**PPP1CB (Serine/threonine-protein phosphatase PP1-beta catalytic subunit) in Homo sapiens (entries 1 to 270 of 1082)**

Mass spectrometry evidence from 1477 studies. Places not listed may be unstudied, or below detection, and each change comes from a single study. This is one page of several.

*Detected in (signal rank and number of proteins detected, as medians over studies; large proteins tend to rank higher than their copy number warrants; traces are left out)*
  BJ fibroblasts — no. 120 of 2500 (1 study)
  intestinal epithelial cell monolayers — no. 210 of 5500 (1 study)
  IMR-90 cells — no. 260 of 7500 (1 study)
  WaGa cells (Homo sapiens with Merkel cell polyomavirus) — no. 190 of 4200 (1 study)
  LX-2 cells — no. 280 of 7300 (2 studies, 140 to 410)
  lentoid bodies — no. 310 of 8700 (1 study)
  MKL-1 cells (Homo sapiens with Merkel cell polyomavirus) — no. 210 of 3900 (1 study)
  N/TERT keratinocytes — no. 240 of 4700 (1 study)
  organotypic epidermis — no. 280 of 6700 (1 study)
  CA1 region of hippocampus — no. 260 of 5300 (1 study)
  PeTa cells — no. 220 of 3700 (1 study)
  hTERT RPE-1 cells — no. 310 of 7100 (3 studies, 180 to 2400)
  RH36 cells — no. 250 of 4300 (1 study)
  MCF7-TR cells — no. 220 of 3100 (1 study)
  A375R cells — no. 290 of 5600 (1 study)
  HSMM-C3 cells — no. 250 of 4100 (1 study)
  bronchial epithelial cells (Homo sapiens with Severe acute respiratory syndrome coronavirus 2) — no. 310 of 5400 (1 study)
  meibomian gland carcinoma cells — no. 270 of 3800 (1 study)
  bronchial epithelial cells (Homo sapiens with Severe acute respiratory syndrome-related coronavirus) — no. 340 of 5400 (1 study)
  cortical neurons — no. 220 of 2200 (1 study)
  HMy2.C1R cells — no. 420 of 7700 (1 study)
  colon cancer cells — no. 380 of 6100 (1 study)
  SK-N-BE(2) cells (Homo sapiens with Human alphaherpesvirus 3) — no. 360 of 5600 (1 study)
  mammary epithelial and breast cancer cell lines — no. 320 of 4300 (1 study)
  Ewing sarcoma cells — no. 420 of 7300 (1 study)
  enteroids — no. 400 of 6300 (1 study)
  iris — no. 260 of 2800 (1 study)
  U251 cells — no. 370 of 5400 (3 studies, 230 to 430)
  jejunal enteroids — no. 420 of 6700 (1 study)
  trophoblast stem cells — no. 370 of 5200 (2 studies, 320 to 420)
  bone marrow mesenchymal progenitor cells — no. 300 of 3500 (1 study)
  patient-derived glioblastoma cells — no. 340 of 4100 (1 study)
  prostate cancer organoids — no. 450 of 7100 (1 study)
  semen — no. 230 of 1800 (1 study)
  endothelial colony forming cells — no. 490 of 8300 (1 study)
  ovarian tumor — no. 460 of 7300 (3 studies, 430 to 1100)
  ARPE-19 cells — no. 440 of 6600 (2 studies, 380 to 510)
  induced hepatocytes — no. 420 of 5900 (1 study)
  blood outgrowth endothelial cells — no. 500 of 8300 (1 study)
  liver endothelial cells — no. 510 of 8400 (1 study)
  acute myeloid leukemia cells — no. 370 of 4300 (1 study)
  cardiac endothelial cells — no. 510 of 8400 (1 study)
  high-grade glioma — no. 330 of 3500 (2 studies, 200 to 460)
  NCI-H660 cells — no. 550 of 9500 (1 study)
  Merkel cell carcinoma xenograft tumor (Homo sapiens with Mus musculus) — no. 590 of 11000 (1 study)
  lung endothelial cells — no. 520 of 8500 (1 study)
  adipose-derived stem cells — no. 320 of 3100 (1 study)
  QBI-293 cells — no. 480 of 7000 (1 study)
  brain endothelial cells — no. 530 of 8500 (1 study)
  kidney endothelial cells — no. 530 of 8500 (1 study)
  cytotrophoblast progenitor cells — no. 320 of 2900 (1 study)
  endometrium — no. 370 of 4000 (1 study)
  NCI-H1568 cells — no. 500 of 7200 (1 study)
  OPM-2 cells — no. 540 of 8100 (1 study)
  RC-K8 cells — no. 530 of 7800 (1 study)
  left atrium — no. 440 of 5300 (1 study)
  thoracic aorta — no. 500 of 6800 (1 study)
  PC-3 and PC-3M cells — no. 320 of 2600 (1 study)
  seminal plasma — no. 170 of 780 (1 study)
  patient-derived tumoroids — no. 510 of 6600 (1 study)
  colon submucosa/wall — no. 350 of 3000 (1 study)
  RCC4 cells — no. 500 of 6300 (1 study)
  air-liquid interface bronchial epithelial cultures (Homo sapiens with Rhinovirus C) — no. 280 of 1900 (1 study)
  choroid plexus organoids — no. 510 of 6300 (1 study)
  trophectoderm-like cells — no. 600 of 8600 (1 study)
  adrenal medulla — no. 320 of 2400 (1 study)
  WM239A cells — no. 560 of 7200 (1 study)
  HMEC-1 cells — no. 380 of 3300 (1 study)
  H226 cells — no. 380 of 3100 (1 study)
  OCI cells — no. 360 of 2900 (1 study)
  paraganglioma — no. 400 of 3500 (1 study)
  prostate cancer cells — no. 570 of 7100 (3 studies, 540 to 790)
  circulating osteoprogenitor cells — no. 370 of 2900 (1 study)
  jejunal mucosa — no. 560 of 6400 (1 study)
  cortical plate — no. 360 of 2600 (1 study)
  A549-hACE2 cells (Homo sapiens with Severe acute respiratory syndrome coronavirus 2) — no. 580 of 6700 (1 study)
  LP-1 cells — no. 640 of 8100 (1 study)
  femoral artery — no. 430 of 3600 (1 study)
  right ventricle myocardium — no. 370 of 2600 (1 study)
  glomerulus — no. 310 of 1800 (5 studies, 250 to 810)
  A549-hACE2 cells — no. 600 of 6700 (1 study)
  umbilical artery — no. 160 of 500 (1 study)
  SCaBER cells — no. 550 of 5400 (1 study)
  colorectal cancer organoids — no. 510 of 4600 (4 studies, 290 to 3700)
  CD8+ CAR-T cells — no. 600 of 6400 (1 study)
  A549 cells (Homo sapiens with Influenza A virus) — no. 630 of 7100 (4 studies, 310 to 720)
  bronchial epithelial cells — no. 460 of 3700 (3 studies, 350 to 1300)
  dermal fibroblasts — no. 560 of 5300 (10 studies, middle half 350 to 640)
  skin organoid epidermis — no. 650 of 7100 (1 study)
  head and neck squamous cell carcinoma tumor — no. 750 of 9200 (1 study)
  anterior lens capsule — no. 580 of 5500 (1 study)
  soleus muscle — no. 540 of 4700 (2 studies, 400 to 670)
  uterosacral ligament — no. 230 of 870 (1 study)
  right atrial appendage — no. 500 of 3900 (1 study)
  neuroepithelial stem cells — no. 450 of 3200 (1 study)
  AC16 cells — no. 640 of 6500 (2 studies, 630 to 650)
  iPSC-derived astrocytes — no. 660 of 6800 (4 studies, 270 to 1800)
  iPSC-derived midbrain dopaminergic neurons — no. 660 of 6800 (2 studies, 600 to 720)
  brain — no. 540 of 4500 (4 studies, 500 to 550)
  lens — no. 250 of 980 (1 study)
  OVCAR-3 cells — no. 690 of 7300 (3 studies, 430 to 780)
  MFM223 and MDA-MB-231 cells — no. 680 of 6900 (1 study)
  SKOV3-IP1 cells — no. 650 of 6300 (1 study)
  lung adenocarcinoma cells — no. 620 of 5600 (3 studies, 420 to 1000)
  mature monocyte-derived dendritic cells (Homo sapiens with human herpesvirus 2) — no. 510 of 3800 (1 study)
  iPSC-derived cardiomyocytes — no. 570 of 4600 (8 studies, middle half 440 to 810)
  left ventricle myocardium — no. 440 of 2700 (2 studies, 400 to 480)
  BEAS-2B cells — no. 420 of 2500 (3 studies, 410 to 960)
  jejunal enterocytes — no. 660 of 6200 (1 study)
  type 2 skeletal muscle fibers — no. 370 of 1900 (1 study)
  limbal epithelial stem cells — no. 540 of 4100 (1 study)
  MAST109 cells — no. 790 of 8700 (1 study)
  cardiac organoids — no. 620 of 5200 (2 studies, 600 to 640)
  neural stem cells — no. 780 of 8400 (2 studies, 730 to 840)
  prostate — no. 430 of 2500 (5 studies, 340 to 1400)
  temporal lobe — no. 530 of 3800 (1 study)
  1321N1 cells — no. 910 of 11000 (1 study)
  SH-SY5Y cells — no. 750 of 7300 (14 studies, middle half 630 to 1500)
  LPS141 cells — no. 720 of 6600 (1 study)
  brown adipocytes — no. 500 of 3100 (1 study)
  KCNR cells — no. 840 of 8700 (1 study)
  monocyte-derived mature dendritic cells (Homo sapiens with Human alphaherpesvirus 2) — no. 560 of 3900 (1 study)
  appendix — no. 400 of 2000 (1 study)
  iPSC-derived astrocytes (Homo sapiens with JC polyomavirus) — no. 790 of 7600 (1 study)
  glioblastoma stem cells — no. 490 of 2900 (2 studies, 250 to 740)
  EGI-1 cells — no. 700 of 5800 (1 study)
  Purkinje cells — no. 530 of 3400 (1 study)
  NCI-H292 cells — no. 720 of 6000 (1 study)
  mature monocyte-derived dendritic cells — no. 570 of 3800 (1 study)
  heart left ventricle — no. 610 of 4300 (4 studies, 420 to 1000)
  SiHa cells — no. 360 of 1400 (1 study)
  BT40 cells — no. 640 of 4600 (1 study)
  OV81.2 cells — no. 800 of 7200 (1 study)
  HBEC3-KT cells — no. 640 of 4600 (1 study)
  Mast97 cells — no. 890 of 8700 (1 study)
  medulla oblongata — no. 510 of 2900 (1 study)
  ocular surface — no. 380 of 1600 (1 study)
  nasal mucosa — no. 610 of 4000 (1 study)
  parietal cortex — no. 590 of 3700 (1 study)
  colorectal tumor — no. 610 of 4000 (5 studies, 320 to 2700)
  ventricular zone — no. 490 of 2600 (1 study)
  tumor-associated macrophages — no. 660 of 4700 (2 studies, 440 to 880)
  SaOS-2 cells — no. 810 of 7000 (1 study)
  monocyte-derived mature dendritic cells — no. 610 of 3900 (1 study)
  frontal lobe — no. 540 of 3000 (1 study)
  glioma stem cells — no. 830 of 7000 (3 studies, 510 to 3000)
  BE(2)-C cells — no. 730 of 5400 (2 studies, 660 to 800)
  menstrual blood-derived mesenchymal stem cells — no. 360 of 1300 (1 study)
  monocyte-derived mature dendritic cells (Homo sapiens with Human alphaherpesvirus 1) — no. 620 of 3900 (1 study)
  glioblastoma tumor — no. 560 of 3100 (1 study)
  NLF cells — no. 600 of 3600 (1 study)
  colon mucosa — no. 620 of 3700 (4 studies, 320 to 1400)
  tear fluid and conjunctival cells — no. 330 of 1100 (1 study)
  hair shaft — no. 210 of 440 (1 study)
  cerebral organoids — no. 740 of 5400 (9 studies, middle half 530 to 1200)
  olfactory bulb — no. 560 of 3000 (2 studies, 300 to 820)
  skin fibroblasts — no. 640 of 3900 (10 studies, middle half 550 to 1000)
  testicular peritubular cells — no. 520 of 2600 (2 studies, 380 to 650)
  PSN1 cells — no. 970 of 8900 (1 study)
  meningioma — no. 410 of 1600 (2 studies, 340 to 490)
  LGG275 astrocytoma cells — no. 750 of 5300 (1 study)
  myotubes — no. 520 of 2500 (3 studies, 510 to 740)
  RD cells — no. 910 of 7700 (2 studies, 280 to 1600)
  occipital cortex — no. 640 of 3800 (1 study)
  HFF-1 cells — no. 710 of 4700 (4 studies, 550 to 1100)
  left ventricle — no. 740 of 5000 (5 studies, 440 to 1300)
  KM12SM cells — no. 860 of 6700 (1 study)
  NBL-S cells — no. 660 of 3900 (1 study)
  premotor cortex — no. 640 of 3700 (1 study)
  pluripotent stem cells — no. 800 of 5600 (1 study)
  Ramos cells — no. 710 of 4500 (5 studies, 300 to 890)
  aortic endothelial cells — no. 840 of 6100 (2 studies, 530 to 1100)
  muscle-tendon tissue — no. 590 of 3000 (1 study)
  epidermis of skin equivalent — no. 650 of 3700 (1 study)
  placenta — no. 480 of 2000 (2 studies, 360 to 600)
  HEK293T cells (Homo sapiens with Severe acute respiratory syndrome coronavirus 2) — no. 790 of 5200 (1 study)
  KM12C cells — no. 890 of 6800 (1 study)
  Hs68 cells — no. 370 of 1200 (1 study)
  anus — no. 550 of 2600 (1 study)
  NCH82 cells — no. 560 of 2600 (1 study)
  upper respiratory tract swabs (Homo sapiens with Severe acute respiratory syndrome coronavirus 2) — no. 380 of 1200 (1 study)
  glomeruli — no. 680 of 3800 (2 studies, 390 to 970)
  SK-HEP-1 cells — no. 670 of 3600 (1 study)
  induced neurons — no. 890 of 6400 (5 studies, 780 to 1200)
  Caki-2 cells — no. 510 of 2100 (2 studies, 200 to 810)
  iPSC-derived neurons — no. 910 of 6800 (6 studies, 320 to 2200)
  Flp-In 293 cells — no. 980 of 7700 (1 study)
  H441 cells — no. 970 of 7600 (3 studies, 910 to 1500)
  HK-2 cells — no. 760 of 4600 (2 studies, 550 to 960)
  BeWo b30 cells — no. 710 of 4000 (1 study)
  A549-ACE2 cells (Homo sapiens with Severe acute respiratory syndrome-related coronavirus) — no. 850 of 5700 (1 study)
  cancer-associated fibroblasts — no. 920 of 6700 (2 studies, 380 to 1500)
  lung tumor — no. 780 of 4700 (5 studies, 520 to 1800)
  iPSC-derived endothelial cells — no. 920 of 6700 (1 study)
  SK-MEL-2 cells — no. 920 of 6600 (1 study)
  SK-N-SH cells (Homo sapiens with Severe acute respiratory syndrome coronavirus 2) — no. 770 of 4600 (1 study)
  brain organoids (Homo sapiens with Oropouche virus) — no. 820 of 5200 (1 study)
  cerebral cortex — no. 770 of 4600 (6 studies, 370 to 1500)
  skin tumor — no. 920 of 6500 (1 study)
  type 1 skeletal muscle fibers — no. 500 of 1900 (1 study)
  CD4+ CAR-T cells — no. 820 of 5100 (1 study)
  mature monocyte-derived dendritic cells (Homo sapiens with human herpesvirus 1) — no. 700 of 3800 (1 study)
  ovary — no. 690 of 3600 (2 studies, 590 to 790)
  amnion — no. 530 of 2100 (1 study)
  kidney organoids — no. 720 of 3800 (2 studies, 710 to 720)
  heart — no. 610 of 2800 (5 studies, 550 to 660)
  SK-OV-3 cells — no. 760 of 4400 (4 studies, 370 to 1200)
  liver metastasis — no. 980 of 7000 (1 study)
  alveolar type 2 epithelial cells — no. 590 of 2600 (1 study)
  stratum corneum — no. 690 of 3500 (1 study)
  iPSC-derived retinal pigment epithelium — no. 1000 of 7600 (1 study)
  melanoma — no. 1000 of 7300 (3 studies, 760 to 2700)
  LNCaP-abl cells — no. 510 of 1900 (1 study)
  aortic smooth muscle cells — no. 850 of 5300 (1 study)
  keratinocytes — no. 750 of 4100 (6 studies, 560 to 1400)
  DAOY cells — no. 910 of 5900 (2 studies, 780 to 1000)
  tear fluid — no. 620 of 2700 (6 studies, 420 to 1000)
  articular chondrocytes — no. 750 of 4000 (2 studies, 460 to 1000)
  A-498 cells — no. 870 of 5300 (2 studies, 860 to 890)
  1411H cells — no. 540 of 2100 (1 study)
  lymph node — no. 540 of 2000 (1 study)
  naive T cells — no. 880 of 5400 (1 study)
  HUVEC — no. 950 of 6300 (6 studies, 460 to 2300)
  frontal cortex — no. 710 of 3500 (6 studies, 600 to 1000)
  SW480 cells — no. 990 of 6700 (8 studies, middle half 780 to 1300)
  KYSE-270 cells — no. 1100 of 8300 (1 study)
  meninges — no. 600 of 2400 (1 study)
  intestinal organoid monolayers (Homo sapiens with microbial community) — no. 960 of 6300 (1 study)
  pancreatic stroma — no. 890 of 5300 (1 study)
  stem cell-derived cardiomyocyte aggregates — no. 760 of 4000 (1 study)
  NCI-H1650 cells — no. 700 of 3300 (1 study)
  infrarenal aorta — no. 590 of 2300 (1 study)
  C-33 A cells — no. 450 of 1400 (1 study)
  podocytes — no. 630 of 2700 (2 studies, 340 to 920)
  cardiac microtissue — no. 700 of 3300 (1 study)
  glioblastoma — no. 740 of 3600 (7 studies, 400 to 2200)
  prostate tumor xenograft — no. 480 of 1500 (1 study)
  Ishikawa cells — no. 900 of 5400 (2 studies, 640 to 1200)
  iPSC-derived cortical neurons — no. 920 of 5500 (2 studies, 220 to 1600)
  Huh1 cells — no. 950 of 5900 (2 studies, 690 to 1200)
  COR-L24 cells — no. 1100 of 8500 (1 study)
  HT-1080 cells — no. 880 of 5000 (5 studies, 490 to 2100)
  NCI-H2030 cells — no. 940 of 5600 (2 studies, 800 to 1100)
  teratoma — no. 730 of 3400 (1 study)
  JHOC-5 cells — no. 1000 of 6900 (2 studies, 580 to 1500)
  entorhinal cortex — no. 870 of 4800 (1 study)
  white matter — no. 640 of 2600 (5 studies, 550 to 890)
  medulloblastoma — no. 1100 of 7700 (2 studies, 930 to 1300)
  neural progenitor cells — no. 1000 of 6500 (4 studies, 310 to 1800)
  carotid atherosclerotic plaque — no. 690 of 3000 (2 studies, 660 to 720)
  HEK293 Flp-In cells — no. 1200 of 8400 (1 study)
  MM.1S cells — no. 950 of 5600 (8 studies, middle half 700 to 1900)
  nasal epithelium ALI culture — no. 830 of 4300 (1 study)
  substantia nigra — no. 900 of 5000 (2 studies, 720 to 1100)
  hepatic stellate cells — no. 1000 of 6400 (1 study)
  middle temporal gyrus — no. 720 of 3200 (1 study)
  HFE145 cells — no. 620 of 2400 (1 study)
  cerebellar cortex — no. 360 of 790 (1 study)
  cardiac fibroblasts — no. 720 of 3200 (2 studies, 570 to 870)
  memory T cells — no. 950 of 5500 (1 study)
  A549 cells (Homo sapiens with Influenza B virus) — no. 940 of 5300 (1 study)
  A549 cells — no. 1000 of 6200 (28 studies, middle half 770 to 1200)
  thyroid gland — no. 810 of 4000 (3 studies, 700 to 1400)
  sensorimotor cortex — no. 730 of 3200 (1 study)
  placental villi — no. 730 of 3200 (1 study)
  epiretinal membrane — no. 440 of 1200 (1 study)
  interventricular septum — no. 960 of 5400 (1 study)
  bone marrow mesenchymal stromal cells — no. 900 of 4800 (2 studies, 420 to 1400)
  gingival fibroblasts (Homo sapiens with Human alphaherpesvirus 1) — no. 940 of 5200 (1 study)
  U2OS cells — no. 940 of 5200 (18 studies, middle half 520 to 1800)